## Polar metabolites in liver of chow-fed male C57BL/6 mice (HILIC positive mode)

Livers were collected from male C57BL/6 mice kept on standard laboratory chow for four months, with 0.2% DMSO in the drinking water for the last two. The mice were fasted overnight before sacrifice. Metabolites were extracted in cold methanol–water containing monobromobimane, which caps free thiols, and measured by hydrophilic-interaction LC-QTOF in positive ion mode. These mice are the lean control for a high-fat-diet model of fatty liver disease.

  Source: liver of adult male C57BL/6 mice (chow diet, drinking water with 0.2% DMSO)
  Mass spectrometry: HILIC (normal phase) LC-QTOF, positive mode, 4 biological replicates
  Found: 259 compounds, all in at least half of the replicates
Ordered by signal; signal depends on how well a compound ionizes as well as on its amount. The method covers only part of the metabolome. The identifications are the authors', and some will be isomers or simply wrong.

| rank | metabolite |
| --- | --- |
| 1 | Carnitine |
| 2 | Glutathione |
| 3 | PC 34:2 |
| 4 | Taurine |
| 5 | PC 16:0_18:1 |
| 6 | Choline |
| 7 | PC 36:4 |
| 8 | CAR 2:0 |
| 9 | PC O-16:0/20:5 |
| 10 | FGAR |
| 11 | Glutamine |
| 12 | Tyrosine |
| 13 | Inosine |
| 14 | N-Acetylmethionine |
| 15 | Creatine |
| 16 | Propionylcholine |
| 17 | LPC 16:0 |
| 18 | 5-Hydroxyindoleacetic acid |
| 19 | PC 37:6 |
| 20 | Kynurenine |
| 21 | Phosphocholine |
| 22 | Isoleucine |
| 23 | NAD+ |
| 24 | 3-Hydroxybutyrylcarnitine |
| 25 | CAR 3:0 |
| 26 | PC 36:1 |
| 27 | PC 32:0 |
| 28 | UDP-N-acetylglucosamine |
| 29 | Indole-3-acetic acid |
| 30 | LPC 18:0 |
| 31 | ADP |
| 32 | Glutathione disulfide |
| 33 | Glutamic acid |
| 34 | N-Acetylglutamine |
| 35 | ADP-ribose |
| 36 | dUMP |
| 37 | Creatinine |
| 38 | N-Acetyltryptophan |
| 39 | LPC 18:1 |
| 40 | Adenine |
| 41 | 3-Hydroxykynurenine |
| 42 | Phosphoribosylamine |
| 43 | Threosone |
| 44 | Taurallocholic acid |
| 45 | PC 38:4 |
| 46 | LPE 16:0 |
| 47 | PC 37:5 |
| 48 | Histidine |
| 49 | GMP |
| 50 | LPE 20:4 |
| 51 | gamma-Butyrobetaine |
| 52 | Tryptophan |
| 53 | Phylloquinone |
| 54 | Proline |
| 55 | Phenylethanolamine |
| 56 | Phenethylamine |
| 57 | UDP-N-acetylgalactosamine |
| 58 | cGMP |
| 59 | Isobutyrylcarnitine |
| 60 | LPE 20:3 |
| 61 | CDP-choline |
| 62 | 5-Aminovaleric acid |
| 63 | CAR 3:0;DC |
| 64 | Pantothenic acid |
| 65 | Tetrahydrobiopterin |
| 66 | Methylmalonic acid |
| 67 | LPE 18:2 |
| 68 | Benzylamine |
| 69 | gamma-Glutamylcysteine |
| 70 | Serine |
| 71 | Proline betaine |
| 72 | Cytidine |
| 73 | Deoxycytidine |
| 74 | Alanine |
| 75 | Trimethylamine |
| 76 | NADP+ |
| 77 | 4-Oxoproline |
| 78 | N-Methylnicotinic acid |
| 79 | Aspartic acid |
| 80 | Retinyl palmitate |
| 81 | Urocanic acid |
| 82 | Xanthine |
| 83 | Phosphoethanolamine |
| 84 | CAR 18:1 |
| 85 | Glycerophosphoethanolamine |
| 86 | PS 36:4 |
| 87 | beta-Carotene |
| 88 | CAR 18:0 |
| 89 | Glycocholic acid |
| 90 | Guanidinoacetic acid |
| 91 | Pyridoxal |
| 92 | PC 42:9 |
| 93 | Phosphoric acid |
| 94 | CAR 10:2 |
| 95 | PS 35:1 |
| 96 | Asparagine |
| 97 | Protoporphyrin |
| 98 | Lysine |
| 99 | PC 36:6 |
| 100 | CAR 5:0 |
| 101 | Isovalerylcarnitine |
| 102 | Urea |
| 103 | LPC 20:5 |
| 104 | N-Acetylalanine |
| 105 | 4-Guanidinobutyric acid |
| 106 | CAR 16:0 |
| 107 | LPE 22:5 |
| 108 | CMP |
| 109 | Nicotinamide N-oxide |
| 110 | PC 35:2 |
| 111 | Ergothioneine |
| 112 | cis-4-Hydroxyproline |
| 113 | PGP 38:3 |
| 114 | Thiamine monophosphate |
| 115 | Methyladenine |
| 116 | PS 34:2 |
| 117 | PC 34:5 |
| 118 | Glyceric acid |
| 119 | GDP-glucose |
| 120 | CAR 18:2 |
| 121 | S-Adenosylmethionine |
| 122 | Normetanephrine |
| 123 | Aspartyl-glutamic acid |
| 124 | 3-Ureidopropionic acid |
| 125 | Urobilinogen |
| 126 | Orotidine |
| 127 | PC 42:8 |
| 128 | 2-DCHA-PAF |
| 129 | LPC 17:0 |
| 130 | Ornithine |
| 131 | Ethyl indole-3-acetate |
| 132 | N-Acetylmuramic acid |
| 133 | ADP-glucose |
| 134 | Chenodeoxycholic acid |
| 135 | N1-Acetylspermidine |
| 136 | PE 36:6 |
| 137 | 2,3-Dinor-thromboxane B2 |
| 138 | Arginine |
| 139 | GABA |
| 140 | Thiamine |
| 141 | Sarcosine |
| 142 | CDP-ethanolamine |
| 143 | LPC 22:0 |
| 144 | Riboflavin |
| 145 | LPS |
| 146 | PE 34:4 |
| 147 | Geranylgeranyl pyrophosphate |
| 148 | Sphingosine |
| 149 | Melibiose |
| 150 | LPA 16:0 |
| 151 | Pyroglutamic acid |
| 152 | Biliverdin |
| 153 | Allysine |
| 154 | CAR 6:0 |
| 155 | NADH |
| 156 | DG 16:0_16:0 |
| 157 | NG-Methylarginine |
| 158 | Diethanolamine |
| 159 | Hydroxyadipic acid |
| 160 | Guanidinosuccinic acid |
| 161 | PS 21:0_14:0 |
| 162 | 3-Methylhistidine |
| 163 | N4-Acetylcytosine |
| 164 | 5-Methyl-2'-deoxycytidine |
| 165 | Taurodeoxycholic acid |
| 166 | CAR 14:1 |
| 167 | 5-Methoxytryptamine or O-Methylserotonin |
| 168 | beta-Alanine |
| 169 | Cytosine |
| 170 | Phenylacetylglycine |
| 171 | Indole-3-acetamide |
| 172 | MG 14:0 |
| 173 | Cysteinylglycine |
| 174 | LPC 14:1 |
| 175 | Glycochenodeoxycholic acid 3-glucuronide |
| 176 | N-Acetylornithine |
| 177 | PIP 38:4 |
| 178 | Nicotinuric acid |
| 179 | Pyridoxamine |
| 180 | MG 12:0 |
| 181 | 4-Hydroxynonenal glutathione |
| 182 | Propionyl-CoA |
| 183 | Phytosphingosine |
| 184 | Neopterin |
| 185 | 5-Methylcytosine |
| 186 | Pyridoxine |
| 187 | Alanyltyrosine |
| 188 | LPC 15:0 |
| 189 | 3-Methylhistamine |
| 190 | 4-Acetamidobutanoic acid |
| 191 | SM |
| 192 | 5-Formyltetrahydrofolic acid |
| 193 | Dopamine |
| 194 | Ethanolamine |
| 195 | Spermine |
| 196 | LPS 18:1 |
| 197 | Nicotinamide mononucleotide |
| 198 | Butyryl-CoA |
| 199 | N-Methyltryptamine |
| 200 | CAR 8:0 |
| 201 | PC 34:6 |
| 202 | Levodopa |
| 203 | PAF C-18 |
| 204 | N-Acetylaspartic acid |
| 205 | Xylulose 5-phosphate |
| 206 | Lithocholic acid glycine conjugate |
| 207 | Spermidine |
| 208 | CAR 12:0 |
| 209 | Serotonin |
| 210 | Taurolithocholic acid |
| 211 | 3-Sulfodeoxycholic acid |
| 212 | N-Linoleoylglycine |
| 213 | Lactobionic acid |
| 214 | Pterin |
| 215 | Histamine |
| 216 | GDP-mannose |
| 217 | Putrescine |
| 218 | all-trans-Retinal |
| 219 | 5,10-Methenyltetrahydrofolic acid |
| 220 | 2,6-Dihydroxypyridine |
| 221 | N-Acetylserotonin |
| 222 | Epinephrine |
| 223 | CAR 4:1 |
| 224 | LPG 16:0 |
| 225 | Phosphoenolpyruvic acid |
| 226 | LPC 18:2 |
| 227 | Phosphatidylinositol 3-phosphate |
| 228 | Ascorbic acid |
| 229 | Cysteamine |
| 230 | Trimethylamine N-oxide |
| 231 | Erythritol |
| 232 | Methionine sulfoxide |
| 233 | NADPH |
| 234 | CDP |
| 235 | N6,N6,N6-Trimethyllysine |
| 236 | Tryptamine |
| 237 | CE 2:0 |
| 238 | Noladin ether |
| 239 | 18-HETE |
| 240 | 5-Aminoimidazole ribonucleotide |
| 241 | Ferulic acid |
| 242 | Allotetrahydrocortisol |
| 243 | 1,3-Bisphosphoglyceric acid |
| 244 | Phosphonoacetic acid or Acetyl phosphate |
| 245 | S-(2-Succino)cysteine |
| 246 | GTP |
| 247 | N-Acetylaspartylglutamic acid |
| 248 | MG 20:4 |
| 249 | 1-Methylnicotinamide |
| 250 | HMG-CoA |
| 251 | Valeric acid |
| 252 | PI |
| 253 | Anserine |
| 254 | Methyluridine |
| 255 | Fructose 1,6-bisphosphate |
| 256 | Cystine |
| 257 | dTDP |
| 258 | CTP |
| 259 | Lanthionine |

Carnitine, glutathione, taurine, choline and abundant phosphatidylcholines lead the list, along with acetylcarnitine (CAR 2:0). This fits a fasted liver that is oxidising fatty acids and maintaining its thiol pool. Signal intensities in untargeted LC-MS depend on how well each compound ionises, so rank order is only a rough guide to concentration.